# Putative aldehyde dehydrogenase YwdH (ywdH), Bacillus subtilis [P39616]

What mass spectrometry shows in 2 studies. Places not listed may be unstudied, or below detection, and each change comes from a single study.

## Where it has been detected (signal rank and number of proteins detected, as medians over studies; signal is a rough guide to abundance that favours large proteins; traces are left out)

* cultured cells: #1500 of 2200 (1 study)

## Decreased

* 20 h vs 8 h of biofilm growth [pellicle biofilm of Bacillus subtilis NCIB 3610]: 2.3x (n=3)
* 32 h vs 8 h of biofilm growth [pellicle biofilm of Bacillus subtilis NCIB 3610]: 3.6x (n=3)